Title: Syt6 (Synaptotagmin-6) in Mus musculus

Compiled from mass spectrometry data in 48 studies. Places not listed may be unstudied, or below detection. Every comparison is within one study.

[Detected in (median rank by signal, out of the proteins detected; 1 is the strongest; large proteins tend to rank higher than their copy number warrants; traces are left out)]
* thalamus  #2100 of 8800 (1 study)
* olfactory bulb  #1600 of 3600 (3 studies, 950 to 1600)
* hypothalamus  #2500 of 6700 (4 studies, 2300 to 3000)
* dorsal root ganglion  #3000 of 8800 (2 studies, 2100 to 3800)
* striatum  #2700 of 6100 (6 studies, 2200 to 3500)
* forebrain excitatory neurons  #2700 of 4700 (1 study)
* cortical cultures  #2700 of 4200 (1 study)
* cerebellum  #3500 of 6800 (2 studies, 3500 to 3600)
* brain  #3500 of 6700 (17 studies, middle half 3400 to 3800)
* retina  #3600 of 6700 (4 studies, 2900 to 3700)
* nucleus accumbens  #3300 of 5400 (1 study)
* primary neurons  #4400 of 9200 (1 study)
* midbrain  #3400 of 5100 (1 study)
* hippocampus  #4300 of 7500 (2 studies, 4300 to 4400)
* spleen  #4800 of 8300 (1 study)
* cortical neurons  #5000 of 8600 (1 study)
* cortical astrocytes  #4500 of 6500 (1 study)
* cerebral cortex  #5300 of 7900 (2 studies, 4800 to 5700)

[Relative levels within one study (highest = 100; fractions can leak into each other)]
* dorsal spinal cord 100, dorsal root ganglion 72, sciatic nerve 24
* olfactory bulb 100, striatum 55, tectum 52, septum 30, down to hippocampus 15

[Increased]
* medium from Atg7 knockout adipocytes vs medium from wild type adipocytes, both on high-fat diet [medium conditioned for 24 h by gonadal white adipose tissue adipocytes from high-fat-diet-fed mice]: 1.6x (n=4)

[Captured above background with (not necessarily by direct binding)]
* Advillin-Cre TurboID vs Cre-negative control, both given biotin water [streptavidin pull-downs from L3-L5 dorsal root ganglia of adult mice fed biotin water]: quantified only in TurboID neurons (n=8)